# Pde2a (cGMP-dependent 3',5'-cyclic phosphodiesterase), Mus musculus

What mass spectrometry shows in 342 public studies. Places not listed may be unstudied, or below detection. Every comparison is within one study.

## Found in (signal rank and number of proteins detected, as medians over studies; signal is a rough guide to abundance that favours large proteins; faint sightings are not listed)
- liver endothelial cells	#66 of 4100 (1 study)
- liver sinusoidal endothelial cells	#240 of 6500 (1 study)
- Hoxb8-derived neutrophils	#210 of 3900 (1 study)
- bone marrow neutrophils	#230 of 4000 (3 studies, 220 to 630)
- bone marrow pro/pre-B cells	#260 of 4200 (1 study)
- glomerular endothelial cells	#280 of 4000 (1 study)
- prefrontal cortex	#390 of 5600 (4 studies, 210 to 580)
- Hoxb8 progenitor cells	#420 of 4800 (1 study)
- striatum	#440 of 4600 (10 studies, middle half 320 to 830)
- back skin	#490 of 3600 (1 study)
- medial prefrontal cortex	#400 of 2400 (1 study)
- lung neutrophils	#530 of 4000 (2 studies, 400 to 660)
- nucleus accumbens	#350 of 1700 (4 studies, 290 to 640)
- peritoneal exudate cells	#600 of 4700 (1 study)
- cerebral cortex	#620 of 4800 (14 studies, middle half 370 to 750)
- brain	#620 of 4200 (42 studies, middle half 410 to 1100)
- naive CD8+ T cells	#660 of 4700 (2 studies, 93 to 1200)
- caudate putamen	#370 of 1500 (1 study)
- cultured hippocampal neurons	#650 of 4400 (1 study)
- peritoneal macrophages	#880 of 6800 (1 study)
- cortex	#620 of 3400 (4 studies, 320 to 1700)
- hippocampus	#690 of 4000 (42 studies, middle half 480 to 1000)
- ventral mesencephalon	#430 of 1500 (1 study)
- hippocampal CA pyramidal cell layer	#700 of 3800 (1 study)
- corpus callosum	#820 of 5100 (2 studies, 480 to 1200)
- colon epithelium (Mus musculus with Citrobacter rodentium)	#1000 of 6300 (1 study)
- ventral tegmental area	#750 of 3200 (1 study)
- hypothalamus	#860 of 3900 (9 studies, middle half 700 to 1200)
- bone marrow stromal cells	#390 of 800 (1 study)
- proximal colon	#1100 of 5900 (1 study)
- forebrain	#980 of 4700 (2 studies, 860 to 1100)
- spleen B cells	#1100 of 5900 (2 studies, 230 to 2000)
- mixed forebrain culture	#880 of 3300 (1 study)
- natural killer cells	#1100 of 4600 (1 study)
- medial forebrain bundle	#610 of 1500 (1 study)
- frontal cortex	#1000 of 4200 (3 studies, 890 to 1100)
- brain endothelial cells	#1100 of 4300 (5 studies, 590 to 1500)
- pre-B cells	#900 of 3000 (2 studies, 370 to 1400)
- kidney glomerulus	#1500 of 8800 (1 study)
- hippocampal neurons	#1400 of 7300 (2 studies, 460 to 2400)
- synovial fluid	#750 of 2000 (1 study)
- AML cells	#1300 of 5600 (1 study)
- distal colon	#1400 of 6000 (1 study)
- dentate gyrus	#1100 of 3800 (2 studies, 950 to 1200)
- peritoneal mast cells	#1200 of 4700 (1 study)
- cerebral microvessels	#860 of 2300 (1 study)
- subcutaneous adipose tissue	#1700 of 8700 (1 study)
- cortico-hippocampal neurons	#1200 of 3800 (1 study)
- spleen T cells	#1100 of 3300 (1 study)
- cortical neurons	#1400 of 4900 (7 studies, 180 to 3400)
- visceral adipose tissue	#1800 of 8700 (1 study)
- thalamus	#770 of 1500 (1 study)
- olfactory bulb	#1200 of 3600 (3 studies, 840 to 1500)
- heart left ventricle	#1500 of 5100 (2 studies, 1300 to 1700)
- motor cortex	#1000 of 2100 (1 study)
- CD4+ T cells	#1900 of 7100 (3 studies, 1300 to 2100)
- cardiac endothelial cells	#1100 of 2100 (1 study)
- colon epithelial cells	#1700 of 4700 (5 studies, 1500 to 3100)
- primary neurons	#2300 of 9200 (1 study)
- dentate gyrus granule cell layer	#1500 of 3700 (1 study)
- preosteoclasts	#1900 of 5600 (1 study)
- glomeruli	#2500 of 9700 (1 study)
- spinal cord neural stem cells	#1900 of 5400 (1 study)
- femur	#2000 of 6200 (1 study)
- colon (Mus musculus with Citrobacter rodentium)	#1700 of 4700 (1 study)
- hippocampal slice culture	#1100 of 1800 (1 study)
- suprachiasmatic nucleus	#990 of 1500 (1 study)
- pelvis	#2000 of 6100 (1 study)
- forearm bone	#2100 of 6400 (1 study)
- bone marrow	#1300 of 2600 (3 studies, 680 to 2200)
- calvaria	#1800 of 4600 (1 study)
- CD8+ T cells	#2200 of 6500 (4 studies, 990 to 4600)
- lymph node fibroblastic reticular cells	#1400 of 2800 (1 study)
- gonadal white adipocytes	#2500 of 7600 (1 study)
- colon	#1700 of 3400 (7 studies, 1400 to 3300)
- monocytic MDSCs	#1300 of 1900 (1 study)
- NCU10K cells	#1800 of 3600 (1 study)
- cortical neurons (Mus musculus with West Nile virus)	#2100 of 4800 (1 study)
- diaphragm	#2400 of 6100 (1 study)
- RAW264.7 cells	#2300 of 5300 (3 studies, 2200 to 2300)
- adipose tissue	#2600 of 6500 (1 study)
- hippocampal graft (Homo sapiens with Mus musculus)	#2900 of 7600 (1 study)
- ileum	#2600 of 6100 (1 study)
- sublingual gland	#2100 of 3900 (1 study)
- fetal liver HSPCs	#1900 of 3300 (1 study)
- spinal cord stem cell cultures	#2400 of 4900 (1 study)
- T cells	#2600 of 6100 (1 study)
- Hoxb8-FL cells	#1700 of 2600 (1 study)
- forebrain excitatory neurons	#2400 of 4700 (1 study)
- E0771 cells	#2700 of 6000 (1 study)
- B cells	#2700 of 6000 (1 study)
- bEnd.3 cells	#2600 of 5300 (2 studies, 1700 to 3400)
- brown adipose tissue	#2400 of 4700 (8 studies, middle half 1200 to 2600)
- glomerulus	#2600 of 5100 (4 studies, 1600 to 3500)
- spleen	#2900 of 6100 (9 studies, middle half 1800 to 3800)
- hepatoma cells	#3400 of 8600 (1 study)
- large intestine	#3100 of 7300 (1 study)
- pancreas	#3300 of 7900 (1 study)
- cardiomyocytes	#2800 of 5800 (2 studies, 2500 to 3100)
- heart	#2700 of 5500 (9 studies, middle half 1800 to 3500)
- intestinal epithelial cells	#3200 of 7300 (1 study)
- microglia	#3000 of 6300 (7 studies, 2200 to 5100)
- embryo head	#3300 of 7400 (1 study)
- hematopoietic progenitor cells	#3100 of 6600 (1 study)
- naive CD4+ T cells	#2500 of 4200 (2 studies, 2300 to 2600)
- osteoclasts	#2300 of 3400 (1 study)
- kidney	#3300 of 6700 (10 studies, middle half 2400 to 4400)
- epididymal white adipose tissue	#2800 of 4800 (3 studies, 2400 to 3100)
- cecum	#2600 of 4200 (1 study)
- spinal cord	#2900 of 5300 (2 studies, 1800 to 4000)
- cortical cultures (Mus musculus with Human alphaherpesvirus 1)	#2600 of 4100 (1 study)
- embryonic cerebral cortex	#3000 of 5300 (1 study)
- midbrain	#2900 of 5100 (1 study)
- liver	#3200 of 6000 (31 studies, middle half 2100 to 3600)
- Paneth cells	#2900 of 4600 (1 study)
- cortical cultures	#2800 of 4200 (1 study)
- blood progenitor cells	#4000 of 8300 (1 study)
- subcutaneous white adipose tissue	#3500 of 6100 (3 studies, 2200 to 3800)
- cerebellum	#3700 of 6700 (4 studies, 3200 to 4100)
- astrocytes	#3600 of 6200 (1 study)
- Paneth cells (Mus musculus with Salmonella enterica)	#3100 of 4600 (1 study)
- left ventricle	#3200 of 4800 (3 studies, 1500 to 3700)
- activated splenocytes	#3400 of 5000 (1 study)
- immortalized macrophages	#3400 of 4900 (1 study)
- bone marrow-derived macrophages	#4300 of 7800 (1 study)
- intestine	#4500 of 8000 (1 study)
- right atrium	#3700 of 5500 (2 studies, 3700 to 3800)
- stomach	#4400 of 7700 (1 study)
- small intestine	#4300 of 6900 (1 study)
- skeletal muscle	#4200 of 6500 (3 studies, 2200 to 4300)
- gonadal adipose tissue	#4200 of 6400 (1 study)
- mammary xenograft tumor (Homo sapiens with Mus musculus)	#4800 of 8300 (1 study)
- MH22a cells	#4400 of 6300 (1 study)
- C2C12 cells	#4700 of 7200 (1 study)
- retina	#5000 of 7500 (2 studies, 4600 to 5400)
- thymus	#5400 of 8000 (1 study)
- spinal cord macrophages	#5500 of 8400 (1 study)
- lung	#6800 of 9700 (1 study)

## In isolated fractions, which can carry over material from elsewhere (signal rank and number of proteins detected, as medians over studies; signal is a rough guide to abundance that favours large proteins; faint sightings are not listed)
- forebrain, integral membranes	#82 of 1900 (1 study)
- brain, membranes	#150 of 3900 (3 studies, 89 to 610)
- brain, synaptoneurosomes	#230 of 4300 (1 study)
- striatum synaptosomes, synaptosomes	#180 of 2500 (1 study)
- cerebral cortex, synaptoneurosomes	#270 of 5500 (2 studies, 240 to 310)
- hippocampus, FACS-sorted mossy fiber synaptosomes	#210 of 2400 (1 study)
- cerebral cortex, synaptosomes	#370 of 6400 (2 studies, 230 to 510)
- hippocampus, autophagic vesicles	#230 of 1800 (1 study)
- hippocampus, cytosol	#600 of 7800 (1 study)
- brain, synaptic vesicles	#400 of 3100 (1 study)
- striatum, synaptic membranes	#370 of 2700 (2 studies, 360 to 380)
- urinary bladder, integral membranes	#320 of 1800 (1 study)
- synaptosomes	#410 of 3000 (1 study)
- cerebral cortex, cytosol	#690 of 8200 (1 study)
- cortical neuron neurites, neurites	#520 of 4500 (1 study)
- striatum, extracellular vesicles	#220 of 790 (1 study)
- brain, extracellular vesicles	#440 of 2900 (2 studies, 290 to 580)
- cerebral cortex, synaptic membranes	#280 of 1100 (1 study)
- prefrontal cortex, synaptic membranes	#480 of 3100 (1 study)
- hippocampus, synaptic membranes	#460 of 2900 (1 study)
- hippocampus, synaptosomes	#560 of 3900 (6 studies, 280 to 870)
- cerebral cortex, synaptic fraction	#410 of 1700 (1 study)
- brain, mitochondria	#550 of 2700 (2 studies, 540 to 550)
- cortical neuron soma, soma	#880 of 5800 (1 study)
- brain, synaptosomes	#540 of 1800 (1 study)
- hippocampus, P2 membrane fraction	#710 of 2900 (1 study)
- frontal cortex, synaptosomes	#820 of 3000 (1 study)
- bone marrow, cytoplasm	#1400 of 7300 (1 study)
- bone marrow, membranes	#1700 of 8900 (1 study)
- gonadal white adipocytes, culture medium	#1800 of 6900 (1 study)

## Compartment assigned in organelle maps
- cytoplasm	liver

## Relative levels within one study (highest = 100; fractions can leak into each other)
- glomerular endothelial cells 100, podocytes 4
- brain 100, kidney 23, liver 21
- microglia 100, cultured microglia 10, BV-2 cells 7
- cerebral cortex 100, hippocampus 85, cerebellum 17
- brain 100, liver 20, kidney 16
- brain 100, bone marrow 72, large intestine 45, subcutaneous white adipose tissue 32, down to lung 10
- paw skin 100, dorsal spinal cord 57, sciatic nerve 25, dorsal root ganglion 12
- striatum 100, frontal cortex 86, septum 83, hippocampus 78, down to cerebellum 13
- fractions of 4T1 cells: motile vesicles 100, blebbisomes 42, small extracellular vesicles 42, 2800 g pellet 32, down to large extracellular vesicles 7

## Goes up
- MYCi361 vs untreated, both activated, in primary B cells from mouse lymph nodes: 1.7-fold (n=3)
- 5 uM corticosterone (24 h) vs medium control, in mouse brain endothelial bEnd.3 cells: 1.7-fold (n=5)
- Compound 27 Elovl1 inhibitor (7 days) vs vehicle, in membrane fraction of bone marrow cells from INR leukemic mice co-cultured with bone marrow endothelial cells: 2.4-fold (n=3)
- leukemia with heterozygous mutant IL7R vs control pro/pre-B cells, in sorted CD45-intermediate B220-intermediate IgM-negative pro- and pre-B cell precursors from bone marrow of mice: 2.2-fold (n=3)
- leukemia with homozygous mutant IL7R vs control pro/pre-B cells, in sorted CD45-intermediate B220-intermediate IgM-negative pro- and pre-B cell precursors from bone marrow of mice: 1.8-fold (n=3)
- 4 weeks vs 1 week of age, in brain of C57BL/6J mice: 2.2-fold (n=9)
- CRM12 C. rodentium-attached cells (6 dpi) vs uninfected, in EpCAM+ colonic epithelial cells sorted from distal colon of C57BL/6 mice: 1.4-fold (n=3)
- 48 h of epiblast-like cell induction vs untreated, in mouse embryonic stem cells (E14TG2a) differentiated towards epiblast-like cells: 1.8-fold (n=4)
- day 4 neutrophils vs day 0 progenitors, control cells, in neutrophils differentiated from mouse Hoxb8 cells for 4 days vs mouse Hoxb8 cell-derived progenitors, before differentiation: 2.3-fold (n=3)
- LPS (24 h) vs untreated, in wild type cells, in immortalized adult-derived mouse microglial (IMG) cells: 2.1-fold (n=3)
- LPS (24 h) vs untreated, in Kdm5b knockout cells, in immortalized adult-derived mouse microglial (IMG) cells: 1.9-fold (n=3)
- high-fat diet-induced obesity vs chow-fed control, in inguinal white adipose tissue of adult male C57BL/6J mice: 1.6-fold (n=5)
- sepsis-associated acute kidney injury vs sepsis without kidney injury, both 24 h after LPS, in kidney of adult male C57BL/6 mice: 1.7-fold (n=6)
- ischemia-reperfusion injury vs sham, both on control diet, in kidney of male mice: 2-fold (n=3)
- tirapazamine-resistant subline (kept in 5 µM tirapazamine) vs parental line, in mouse MH22a hepatoma cells: 1.8-fold (n=3)
- monocytic MDSC vs TAM, in purified monocytic myeloid-derived suppressor cells differentiated ex vivo from bone marrow of C57BL/6 mice vs ex vivo differentiated bone marrow-derived myeloid cells of C57BL/6 mice cultured in B16F0-MCSF conditioned medium: 5.3-fold (n=3)
- P0 vs E17, in neocortex lysate of CD-1 mice: 2.2-fold (n=3)
- high-fat diet vs control diet, in subcutaneous white adipose tissue of adult male C57BL/6 mice: 1.6-fold (n=6)
- high-fat diet vs control diet, in visceral white adipose tissue of adult male C57BL/6 mice: 2.7-fold (n=6)
- high-fat diet in low responders vs control diet, in visceral white adipose tissue of adult male C57BL/6 mice: 2.3-fold (n=6)

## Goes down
- Cmtr1 conditional knockout vs control, in naive CD4 T cells from mouse lymph nodes, FACS sorted and activated for 20 h on plate-bound anti-CD3 and anti-CD28: 1.3-fold (n=4)
- LPS + IL-4 stimulation vs naive, in primary B cells from mouse lymph nodes, activated in culture: 1.8-fold (n=3)
- activated vs naive, in primary B cells from mouse lymph nodes: 3.5-fold (n=3)
- LPS and IL-4 (24 h) vs naive, in CD19+ B cells sorted from lymph nodes of adult C57BL/6 mice: 2-fold (n=3)
- anti-CD40 (40 h) vs naive, in B cells purified from lymph nodes of adult C57BL/6 mice: 1.8-fold (n=3)
- anti-CD40 + IL-4 (40 h) vs naive, in B cells purified from lymph nodes of adult C57BL/6 mice: 6.3-fold (n=3)
- anti-IgM (40 h) vs naive, in B cells purified from lymph nodes of adult C57BL/6 mice: 34-fold (n=3)
- anti-IgM + anti-CD40 (40 h) vs naive, in B cells purified from lymph nodes of adult C57BL/6 mice: 33-fold (n=3); this study has 2 more such comparisons
- GATA-2 -77 enhancer mutant vs wild type, in FACS-sorted blood progenitor cells from mice: 2.4-fold (n=3)
- Zbed6 knockout vs wild type, in C2C12 mouse myoblast cells: 1.8-fold
- epithelial Dhps deletion vs floxed control, both infected with Citrobacter rodentium, in isolated colonic epithelial cells of mice: 2.5-fold (n=3)
- cyclopiazonic acid (36 h) vs untreated, in cranial motor neurons induced from mouse embryonic stem cells: 1.7-fold (n=2)
- medium from Atg7 knockout adipocytes vs medium from wild type adipocytes, both on high-fat diet, in medium conditioned for 24 h by gonadal white adipose tissue adipocytes from high-fat-diet-fed mice: 2.3-fold (n=4)
- 6-AN/Cys@ZIF-8 (24 h) vs untreated, in mouse Hepa1-6 hepatoma cells: 1.8-fold (n=4)
- Kdm5b knockout pool vs wild type, both untreated, in immortalized adult-derived mouse microglial (IMG) cells: 1.7-fold (n=3)
- Kdm5b knockout pool vs wild type, both with LPS for 24 h, in immortalized adult-derived mouse microglial (IMG) cells: 1.8-fold (n=3)
- LPS (6 h) vs untreated, in immortalized mouse macrophages (wild type): 2.7-fold (n=3)
- 4 weeks vs 1 week of age, in liver of C57BL/6J mice: 1.7-fold (n=10)
- hepatocyte Tsc1 knockout with RagA GTP vs wild type, in livers of adult female mice after 24 h fasting: 1.3-fold (n=4)
- HCC recurrence vs no recurrence, in distant normal liver tissue of mice with hepatocellular carcinoma: 1.6-fold (n=7)
- APP NL-G-F knock-in vs wild type, 12 months old, in CD11b-positive microglia isolated from cerebrum of mice: 2.3-fold (n=3)
- R6/2 vs non-carrier, both with astrocyte-targeted ZFP, in striatum of mice: 3.3-fold (n=3)

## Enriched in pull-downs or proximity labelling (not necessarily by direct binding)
- 10 µM sterculic acid vs vehicle, no LPS, in streptavidin pull-downs of biotin-tetrazine clicked proteins from mouse DC2.4 dendritic cells: 2.6-fold (n=3)
- 10 µM sterculic acid vs vehicle, both after 100 ng/mL LPS for 24 h, in streptavidin pull-downs of biotin-tetrazine clicked proteins from mouse DC2.4 dendritic cells: 2.2-fold (n=3)

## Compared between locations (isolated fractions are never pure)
- MoVes vs large EVs, in extracellular vesicles from mouse 4T1 breast cancer cells: 11-fold higher (n=3)
- brain capillary fraction vs whole brain lysate, in Mus musculus: 2.3-fold lower (n=4)
- cerebellum vs hippocampus, males, in Mus musculus synaptic membranes: 8.1-fold lower (n=4)
- cerebellum vs frontal cortex, in Mus musculus: 6.8-fold lower (n=8)
- dentate gyrus granule cells vs CA pyramidal cells, in Mus musculus: 2.5-fold lower (n=2)
- distal vs proximal colon epithelium, in Mus musculus: 2-fold lower (n=4)
- dorsal spinal cord vs dorsal root ganglia, in Mus musculus: 4.9-fold higher (n=6)
- kidney vs brain, in Mus musculus: 4.4-fold lower (n=2)
- kidney vs brain, in Mus musculus: 6.3-fold lower (n=2)
- kidney vs liver, ZT4, in Mus musculus nuclear extract: 2.1-fold lower (n=3)
- kidney vs liver, ZT7, in Mus musculus nuclear extract: 1.6-fold lower (n=3)
- liver vs brain, in Mus musculus: 4.7-fold lower (n=2)
- liver vs brain, in Mus musculus: 4.9-fold lower (n=2)
- lung vs liver, ZT7, in Mus musculus nuclear extract: 3.2-fold lower (n=3)
- lung vs liver, ZT10, in Mus musculus nuclear extract: 3.2-fold lower (n=3)
- sorted mast cells vs total peritoneal exudate cells, in Mus musculus: 2.2-fold lower (n=6)
- podocytes vs endothelial cells, in Mus musculus: 28-fold lower (n=5)
- thymus vs spleen, in Mus musculus: quantified only in spleen (n=3)